## PMVK (Phosphomevalonate kinase), Homo sapiens (entries 1 to 275 of 826)

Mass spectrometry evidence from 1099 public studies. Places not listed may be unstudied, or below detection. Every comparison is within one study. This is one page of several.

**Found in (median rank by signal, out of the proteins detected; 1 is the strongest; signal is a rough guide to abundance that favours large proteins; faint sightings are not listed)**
- OPM-2 cells: no. 300 of 8100 (1 study)
- LP-1 cells: no. 450 of 8100 (1 study)
- vertebra bone marrow: no. 410 of 5400 (1 study)
- KKU-100 cells: no. 67 of 130 (1 study)
- iPSC-derived dopaminergic neurons: no. 630 of 8800 (1 study)
- prostate tumor orthograft (Homo sapiens with Mus musculus): no. 390 of 3000 (1 study)
- VCaP cells: no. 580 of 6300 (2 studies, 500 to 660)
- BLM cells: no. 740 of 7700 (1 study)
- HMy2.C1R cells: no. 770 of 7700 (1 study)
- skin organoid epidermis: no. 760 of 7100 (1 study)
- pelvis bone marrow: no. 700 of 5500 (1 study)
- MFM223 and MDA-MB-231 cells: no. 800 of 6900 (1 study)
- NCI-H660 cells: no. 950 of 9500 (1 study)
- pelvis: no. 720 of 5400 (1 study)
- lymphoma cell lines: no. 1000 of 9100 (1 study)
- vertebra: no. 810 of 5700 (1 study)
- mobilized peripheral blood CD34+ cells: no. 980 of 8300 (1 study)
- RERF-LC-KJ cells: no. 620 of 3300 (1 study)
- T47D cells: no. 710 of 4300 (8 studies, middle half 600 to 810)
- SaOS-2 cells: no. 810 of 5400 (2 studies, 790 to 820)
- telencephalic organoids: no. 870 of 5900 (1 study)
- medulloblastoma tumor: no. 1000 of 8300 (1 study)
- skull bone marrow: no. 770 of 4300 (1 study)
- MD55A3 cells: no. 1000 of 7700 (1 study)
- mammary xenograft tumor (Homo sapiens with Mus musculus): no. 1100 of 8100 (1 study)
- double-positive cells: no. 910 of 5800 (1 study)
- epidermis of skin equivalent: no. 730 of 3700 (1 study)
- 22Rv1 cells: no. 890 of 5100 (8 studies, middle half 760 to 1300)
- leukemic stem/progenitor cells: no. 1100 of 7800 (1 study)
- amygdala: no. 520 of 1700 (1 study)
- BT-474 cells: no. 960 of 5800 (4 studies, 600 to 1300)
- SK-N-BE(2) cells: no. 1000 of 6600 (2 studies, 390 to 1700)
- perirhinal cortex: no. 900 of 4900 (1 study)
- iPSC-derived midbrain dopaminergic neurons: no. 1100 of 6800 (2 studies, 560 to 1500)
- jejunal mucosa: no. 1000 of 6400 (1 study)
- neurons: no. 1000 of 5800 (1 study)
- entorhinal cortex: no. 920 of 4800 (1 study)
- cultured adipocytes: no. 1000 of 6000 (1 study)
- JeKo-1 cells: no. 1000 of 5500 (1 study)
- jejunal enterocytes: no. 1100 of 6200 (1 study)
- CA1 region of hippocampus: no. 990 of 5300 (1 study)
- platelets: no. 790 of 3300 (6 studies, 490 to 1700)
- BT-549 cells: no. 1100 of 5900 (4 studies, 820 to 2100)
- MM.1S cells: no. 1000 of 5600 (8 studies, middle half 750 to 1400)
- ventricular zone: no. 700 of 2600 (1 study)
- medulloblastoma: no. 1200 of 7700 (2 studies, 1000 to 1400)
- SeAx cells: no. 820 of 3500 (1 study)
- cortical plate: no. 710 of 2600 (1 study)
- SU-DIPGXIII cells: no. 740 of 2600 (1 study)
- T-ALL cells: no. 1200 of 7500 (1 study)
- NCI-H2030 cells: no. 1100 of 5600 (2 studies, 1000 to 1100)
- SKM-1 cells: no. 1100 of 6000 (1 study)
- CD8+ CAR-T cells: no. 1200 of 6400 (1 study)
- SD-1 cells: no. 1100 of 5700 (1 study)
- activated CD4+ T cells: no. 850 of 3400 (1 study)
- cultured cancer cells: no. 1300 of 8300 (1 study)
- LNCaP AI cells: no. 1200 of 6700 (1 study)
- jejunal enteroids: no. 1200 of 6700 (1 study)
- A2780 cells: no. 1200 of 6100 (4 studies, 1000 to 1700)
- HCC1937 cells: no. 960 of 4100 (1 study)
- bronchoalveolar lavage fluid: no. 1000 of 4600 (1 study)
- SK-MEL-147 cells: no. 1400 of 8000 (1 study)
- SK-N-BE(2)-C cells: no. 1100 of 4700 (1 study)
- Merkel cell carcinoma xenograft tumor (Homo sapiens with Mus musculus): no. 1600 of 11000 (1 study)
- stratum corneum: no. 920 of 3500 (1 study)
- SH-SY5Y cells: no. 1300 of 7100 (15 studies, middle half 1100 to 1800)
- 1321N1 cells: no. 1600 of 11000 (1 study)
- induced neurons: no. 1200 of 5900 (5 studies, 940 to 2400)
- RPMI-8226 cells: no. 1200 of 6200 (2 studies, 1100 to 1400)
- NB1 cells: no. 1500 of 8300 (2 studies, 670 to 2200)
- GSC456 glioblastoma stem cells: no. 1300 of 7000 (1 study)
- olfactory bulb: no. 890 of 3000 (2 studies, 740 to 1000)
- differentiated neurons: no. 920 of 3200 (1 study)
- NCI-H1975 cells: no. 1200 of 5500 (2 studies, 950 to 1500)
- PL-21 cells: no. 1200 of 5700 (1 study)
- Huh1 cells: no. 1300 of 5900 (2 studies, 1100 to 1500)
- U1 cells (Homo sapiens with Human immunodeficiency virus 1): no. 1300 of 6400 (1 study)
- germinal vesicle oocytes: no. 1300 of 6000 (1 study)
- skull: no. 1100 of 4200 (2 studies, 1000 to 1200)
- neural progenitor cells: no. 1400 of 6500 (4 studies, 880 to 2700)
- OE19 cells: no. 960 of 3200 (1 study)
- medial ganglionic eminence: no. 470 of 760 (1 study)
- bone marrow mesenchymal stem cells: no. 1300 of 5500 (2 studies, 840 to 1700)
- cancer cell lines: no. 1400 of 6900 (2 studies, 1200 to 1600)
- CD4+ CAR-T cells: no. 1200 of 5100 (1 study)
- HFF-1 cells: no. 1300 of 5400 (3 studies, 1200 to 3300)
- Jurkat cells: no. 1300 of 5600 (19 studies, middle half 950 to 1600)
- rectal cancer: no. 1100 of 4000 (1 study)
- AMO-1 cells: no. 1100 of 3900 (2 studies, 430 to 1800)
- anterior lens capsule: no. 1300 of 5500 (1 study)
- esophagus: no. 1100 of 4000 (4 studies, 770 to 2300)
- blood platelets: no. 890 of 2600 (4 studies, 830 to 2300)
- primary hepatocytes: no. 1200 of 4900 (3 studies, 1200 to 2000)
- brain: no. 1200 of 4500 (4 studies, 850 to 2400)
- brain organoids (Homo sapiens with Oropouche virus): no. 1300 of 5200 (1 study)
- osteoblasts: no. 1500 of 7100 (1 study)
- HEK293T cells (Homo sapiens with Severe acute respiratory syndrome coronavirus 2): no. 1300 of 5200 (1 study)
- trophectoderm-like cells: no. 1700 of 8600 (1 study)
- esophageal epithelium: no. 900 of 2500 (1 study)
- embryoid bodies: no. 1500 of 7200 (1 study)
- C1R cells: no. 860 of 2200 (1 study)
- stem cell-derived islets: no. 1200 of 4700 (1 study)
- glioblastoma cells: no. 1300 of 5000 (6 studies, 650 to 2300)
- high-grade glioma: no. 1100 of 3500 (2 studies, 650 to 1500)
- LNCaP cells: no. 1300 of 5000 (8 studies, middle half 1200 to 1400)
- TT cells: no. 1600 of 8100 (1 study)
- MCF10A cells: no. 1400 of 5600 (9 studies, middle half 1300 to 1700)
- OMM2.5 cells: no. 1100 of 3400 (1 study)
- neuroepithelial stem cells: no. 1100 of 3200 (1 study)
- tonsil: no. 1300 of 5000 (1 study)
- iPSC-derived endothelial cells: no. 1500 of 6700 (1 study)
- iPSC-derived astrocytes (Homo sapiens with JC polyomavirus): no. 1600 of 7600 (1 study)
- white matter: no. 940 of 2600 (5 studies, 400 to 1700)
- Hs 578T cells: no. 1400 of 5500 (1 study)
- differentiated neural progenitor cells: no. 1400 of 5900 (1 study)
- iPSC-derived cortical neurons: no. 1400 of 5500 (2 studies, 1100 to 1600)
- iPSC-derived microglia: no. 1500 of 6500 (3 studies, 1100 to 1600)
- kidney endothelial cells: no. 1700 of 8500 (1 study)
- lateral ganglionic eminence: no. 530 of 770 (1 study)
- trigeminal ganglion: no. 910 of 2300 (1 study)
- IGROV1 cells: no. 1400 of 5200 (1 study)
- sperm: no. 1300 of 4500 (6 studies, 480 to 1800)
- semen: no. 820 of 1800 (1 study)
- intestinal epithelial cell monolayers: no. 1400 of 5500 (1 study)
- dorsal subventricular zone: no. 540 of 770 (1 study)
- pancreas: no. 1500 of 6200 (3 studies, 1500 to 1600)
- patient-derived tumoroids: no. 1600 of 6600 (1 study)
- adipocytes: no. 1200 of 3700 (2 studies, 1100 to 1300)
- intrahepatic cholangiocarcinoma cell lines: no. 1000 of 2700 (1 study)
- KMS-34 cells: no. 1300 of 4700 (1 study)
- Flp-In 293 cells: no. 1700 of 7700 (1 study)
- A673 cells: no. 1500 of 5900 (2 studies, 1000 to 2000)
- organotypic epidermis: no. 1600 of 6700 (1 study)
- liver: no. 1400 of 4800 (16 studies, middle half 1200 to 1800)
- iPS cells: no. 1600 of 6600 (2 studies, 1000 to 2200)
- prostate cancer cells: no. 1800 of 8400 (2 studies, 1000 to 2600)
- OCI cells: no. 1100 of 2900 (1 study)
- skin: no. 1200 of 3400 (10 studies, middle half 1000 to 1800)
- placenta barrier model: no. 1700 of 7000 (1 study)
- IMR-90 cells: no. 1700 of 7500 (1 study)
- cortical organoids: no. 1400 of 4900 (4 studies, 1100 to 1500)
- PC-3 cells: no. 1600 of 6400 (9 studies, middle half 1300 to 1700)
- LGG275 astrocytoma cells: no. 1500 of 5300 (1 study)
- Ewing sarcoma cells: no. 1700 of 7300 (1 study)
- osteosarcoma cells: no. 1700 of 7100 (1 study)
- HAP1 cells: no. 1700 of 7000 (12 studies, middle half 1500 to 2400)
- SK-N-SH cells (Homo sapiens with West Nile virus): no. 1100 of 3200 (1 study)
- brain endothelial cells: no. 1900 of 8500 (1 study)
- middle temporal gyrus: no. 1200 of 3200 (1 study)
- ABC-1 cells: no. 1200 of 3300 (1 study)
- A549 cells (Homo sapiens with Influenza B virus): no. 1500 of 5300 (1 study)
- hippocampal graft (Homo sapiens with Mus musculus): no. 1800 of 7600 (1 study)
- MDA-MB-415 cells: no. 1300 of 4000 (1 study)
- lung adenocarcinoma cells: no. 1700 of 7100 (2 studies, 1100 to 2300)
- HEK293A cells: no. 1400 of 4400 (1 study)
- metastatic tumor: no. 940 of 2100 (1 study)
- Huh7 cells (Homo sapiens with MERS coronavirus): no. 1700 of 6900 (1 study)
- MNT-1 cells: no. 1600 of 5800 (2 studies, 1300 to 1800)
- hepatocytes: no. 1200 of 3500 (7 studies, 700 to 1800)
- T cells: no. 1300 of 3700 (5 studies, 750 to 1800)
- MM6 cells: no. 1600 of 5900 (1 study)
- Tig120 fibroblasts: no. 1200 of 3500 (1 study)
- CHME3 cells: no. 1300 of 3800 (1 study)
- lung endothelial cells: no. 1900 of 8500 (1 study)
- cerebellar white matter: no. 620 of 890 (1 study)
- dentate gyrus: no. 1500 of 4900 (1 study)
- articular chondrocytes: no. 1800 of 7200 (1 study)
- HUVEC-CS cells: no. 1600 of 5900 (1 study)
- LS180 cells: no. 2200 of 11000 (1 study)
- MOLM-13 cells: no. 1600 of 5800 (3 studies, 1400 to 2000)
- WM239A cells: no. 1800 of 7200 (1 study)
- stem cell-derived cardiomyocyte aggregates: no. 1300 of 4000 (1 study)
- temporal cortex: no. 1500 of 4800 (2 studies, 1300 to 1600)
- KG-1a cells: no. 1600 of 6000 (1 study)
- iPSC-derived neurons: no. 1700 of 6800 (6 studies, 1500 to 2300)
- SK-N-SH cells (Homo sapiens with Japanese encephalitis virus): no. 1200 of 3200 (1 study)
- luminal progenitor cells: no. 1600 of 5800 (1 study)
- SK-MEL-28 cells: no. 2200 of 11000 (1 study)
- H4 neuroglioma cells: no. 1300 of 3500 (1 study)
- melanoma: no. 1800 of 7300 (3 studies, 1200 to 2300)
- AML blasts: no. 1600 of 5800 (2 studies, 1000 to 2300)
- bone marrow plasma cells: no. 1500 of 4900 (2 studies, 1100 to 1900)
- cartilage chondrocytes: no. 1200 of 3100 (1 study)
- ACH-3P cells: no. 1100 of 2600 (1 study)
- lentoid bodies: no. 2000 of 8700 (1 study)
- A549-hACE2 cells: no. 1800 of 6700 (1 study)
- brainstem: no. 1400 of 4000 (1 study)
- 2-cell embryo: no. 1700 of 6100 (1 study)
- A549-hACE2 cells (Homo sapiens with Severe acute respiratory syndrome coronavirus 2): no. 1800 of 6700 (1 study)
- HEL cells: no. 1600 of 5500 (1 study)
- AGS cells: no. 1600 of 5300 (3 studies, 1100 to 1600)
- induced regulatory T cells: no. 1300 of 3500 (1 study)
- left ventricle myocardium: no. 1100 of 2700 (2 studies, 740 to 1600)
- PLB-985 cells: no. 1700 of 5900 (1 study)
- mammary epithelial and breast cancer cell lines: no. 1400 of 4300 (1 study)
- KG-1 cells: no. 1700 of 6000 (1 study)
- Ewing sarcoma xenograft tumors (Homo sapiens with Mus musculus): no. 1600 of 5600 (1 study)
- kidney tubules: no. 1600 of 5000 (1 study)
- PSN1 cells: no. 2100 of 8900 (1 study)
- A431 cells: no. 1700 of 6200 (4 studies, 1600 to 5300)
- SK-N-BE(2) cells (Homo sapiens with Human alphaherpesvirus 3): no. 1700 of 5600 (1 study)
- endothelial colony forming cells: no. 2000 of 8300 (1 study)
- skin tumor: no. 1800 of 6500 (1 study)
- HUVEC: no. 1800 of 6500 (5 studies, 1400 to 2000)
- hESC-derived organoids: no. 1900 of 7200 (1 study)
- microglia: no. 1900 of 7200 (1 study)
- epidermis: no. 1100 of 2200 (2 studies, 860 to 1300)
- cancer-associated fibroblasts: no. 1800 of 6700 (2 studies, 1700 to 2000)
- cardiac endothelial cells: no. 2100 of 8400 (1 study)
- sensorimotor cortex: no. 1300 of 3200 (1 study)
- SK-N-SH cells (Homo sapiens with Severe acute respiratory syndrome coronavirus 2): no. 1500 of 4600 (1 study)
- cerebral organoids: no. 1700 of 5400 (9 studies, middle half 1400 to 1700)
- ovarian tumor: no. 1900 of 7300 (3 studies, 1300 to 2200)
- MV4-11 cells: no. 1800 of 6300 (6 studies, 1000 to 2400)
- iPSC-derived neuronal cells: no. 2000 of 7600 (1 study)
- SW480 cells: no. 2000 of 7400 (6 studies, 1500 to 4100)
- hepatocyte spheroids: no. 1300 of 3200 (3 studies, 1100 to 1700)
- pancreatic cancer cells: no. 1900 of 7000 (2 studies, 1900 to 2000)
- CD34+ hematopoietic stem/progenitor cells: no. 1900 of 7000 (1 study)
- meninges: no. 1300 of 3100 (1 study)
- dental pulp stem cells: no. 1500 of 4400 (1 study)
- left atrial appendage: no. 1100 of 2200 (1 study)
- QBI-293 cells: no. 1900 of 7000 (1 study)
- liver endothelial cells: no. 2100 of 8400 (1 study)
- HLE-B3 cells: no. 1600 of 4600 (1 study)
- BT-20 cells: no. 1800 of 6000 (2 studies, 620 to 3000)
- brain microvascular endothelial cells: no. 1600 of 4900 (5 studies, 1400 to 2400)
- MOLT-4 cells: no. 1700 of 5600 (2 studies, 1700 to 1800)
- HT-29 cells: no. 2000 of 7500 (5 studies, 1600 to 4900)
- foreskin fibroblasts: no. 2000 of 7200 (1 study)
- SK-N-SH cells: no. 1300 of 3300 (1 study)
- Burkitt lymphoma tumor: no. 1600 of 4900 (1 study)
- SIG-M5 cells: no. 1800 of 5800 (1 study)
- BE(2)-C cells: no. 2000 of 7400 (1 study)
- Kasumi-1 cells: no. 1600 of 4500 (3 studies, 1100 to 1900)
- imBMEP-A cells: no. 1400 of 3500 (1 study)
- HepaRG cells: no. 1100 of 2200 (2 studies, 820 to 1400)
- glioblastoma tumor: no. 1300 of 3100 (1 study)
- kidney: no. 1500 of 3900 (5 studies, 1200 to 2900)
- U937 cells: no. 1700 of 5400 (6 studies, 1200 to 2100)
- H441 cells: no. 2100 of 7700 (2 studies, 2000 to 2100)
- U-87 MG cells: no. 2000 of 7400 (3 studies, 1700 to 2400)
- NCI-H929 cells: no. 2200 of 8500 (1 study)
- CaOV3 cells: no. 1700 of 5000 (1 study)
- pericytes (Homo sapiens with Severe acute respiratory syndrome coronavirus 2): no. 1900 of 6500 (1 study)
- OCI-AML3 cells: no. 1600 of 4300 (3 studies, 1300 to 1700)
- adrenal medulla: no. 1200 of 2400 (1 study)
- Purkinje cells: no. 1400 of 3400 (1 study)
- T24 cells: no. 1600 of 4400 (4 studies, 690 to 1700)
- A549 cells (Homo sapiens with Influenza A virus): no. 2000 of 7100 (4 studies, 1100 to 3300)
- head and neck squamous cell carcinoma tumor: no. 2300 of 9200 (1 study)
- Panc-1 cells: no. 1900 of 6200 (6 studies, 1600 to 3400)
- frontal lobe: no. 1300 of 3000 (1 study)
- infrarenal aorta: no. 1200 of 2300 (1 study)
- ReN-derived astrocytes: no. 1200 of 2300 (1 study)
- cerebral cortex: no. 1600 of 4600 (6 studies, 540 to 3100)
- iPSC-derived cardiomyocytes: no. 1900 of 6000 (7 studies, 1400 to 3700)
- THP-1 cells: no. 1700 of 5000 (16 studies, middle half 1200 to 1800)
- astrocytes: no. 1500 of 4000 (3 studies, 1100 to 3400)
- cardiac organoids: no. 1800 of 5200 (2 studies, 1600 to 2000)
- giant cell tumor of bone cells: no. 2000 of 7000 (1 study)
- THP-1 cells (Homo sapiens with Semliki Forest virus): no. 1700 of 4900 (1 study)
- iPSC-derived neural cells: no. 2200 of 8300 (1 study)
- dermal fibroblasts: no. 1800 of 5700 (9 studies, middle half 1500 to 2100)
- pericytes (Homo sapiens with Human immunodeficiency virus 1 with Severe acute respiratory syndrome coronavirus 2): no. 2000 of 6500 (1 study)
- MCF-7 cells: no. 1800 of 5400 (25 studies, middle half 1300 to 2300)
- A549 cells: no. 2000 of 6500 (23 studies, middle half 1700 to 2300)
- MDA-MB-231-LM2 cells: no. 1800 of 5600 (1 study)
- Ramos cells: no. 2000 of 6600 (3 studies, 2000 to 2400)
- AC16 cells: no. 2000 of 6500 (2 studies, 1900 to 2000)
- WaGa cells (Homo sapiens with Merkel cell polyomavirus): no. 1600 of 4200 (1 study)
- LS1034 cells: no. 2200 of 7900 (1 study)
- gingival fibroblasts (Homo sapiens with Human alphaherpesvirus 1): no. 1800 of 5200 (1 study)
- patient-derived glioblastoma cells: no. 1600 of 4100 (1 study)
- mesenchymal stem cells: no. 2000 of 6800 (3 studies, 1800 to 3300)